# Phosphatidylcholine molecular species in wild-type mouse embryonic fibroblasts

Wild-type mouse embryonic fibroblasts were cultured in serum-containing medium, and their phosphatidylcholine (PC) molecular species were measured by targeted tandem mass spectrometry. Each value is a fraction of total PC. Ether-linked species (PC O-) have an alkyl chain attached by an ether bond at the first position, a lipid class whose synthesis depends on peroxisomes.

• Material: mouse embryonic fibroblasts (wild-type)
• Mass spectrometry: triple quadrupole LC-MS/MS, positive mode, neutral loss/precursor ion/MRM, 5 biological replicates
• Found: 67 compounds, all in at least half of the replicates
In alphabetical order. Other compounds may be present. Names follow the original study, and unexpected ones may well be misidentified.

• PC 14:0_16:0
• PC 14:0_16:1
• PC 14:0_20:4
• PC 14:0_22:6
• PC 16:0/18:0
• PC 16:0/18:1
• PC 16:0/18:2
• PC 16:0_16:0
• PC 16:0_16:1
• PC 16:0_20:3
• PC 16:0_20:4
• PC 16:0_20:5
• PC 16:0_22:1
• PC 16:0_22:2
• PC 16:0_22:3
• PC 16:0_22:4
• PC 16:0_22:5
• PC 16:0_22:6
• PC 16:1/18:2
• PC 16:1_16:1
• PC 16:1_18:1
• PC 16:1_20:3
• PC 16:1_20:4
• PC 16:1_22:5
• PC 16:1_22:6
• PC 18:0/18:0
• PC 18:0/18:1
• PC 18:0/20:3
• PC 18:0/22:5
• PC 18:0/22:6
• PC 18:0_18:2
• PC 18:0_18:3
• PC 18:0_20:0
• PC 18:0_20:4
• PC 18:0_20:5
• PC 18:0_22:3
• PC 18:0_22:4
• PC 18:1_18:1
• PC 18:1_18:2
• PC 18:1_20:1
• PC 18:1_20:2
• PC 18:1_20:3
• PC 18:1_20:5
• PC 18:1_22:4
• PC 18:1_22:5
• PC 18:1_22:6
• PC O-16:0/16:0
• PC O-16:0/16:1
• PC O-16:0/18:0
• PC O-16:0/18:1
• PC O-16:0/18:2
• PC O-16:0/20:3
• PC O-16:0/20:4
• PC O-16:0/20:5
• PC O-16:0/22:4
• PC O-16:0/22:6
• PC O-18:0/18:1
• PC O-18:0/20:1
• PC O-18:0/20:4
• PC O-18:0/22:4
• PC O-18:0/22:6
• PC O-18:1/18:1
• PC O-18:1/20:1
• PC O-18:1/20:4
• PC O-18:1/22:4
• PC O-18:1/22:5
• PC O-18:1/22:6

Besides the common diacyl species, the monitored set includes ether-linked PC with 16:0, 18:0 or 18:1 alkyl chains (21 of 67 species). Several of these ether-linked species carry polyunsaturated acyl chains such as 20:4 or 22:6.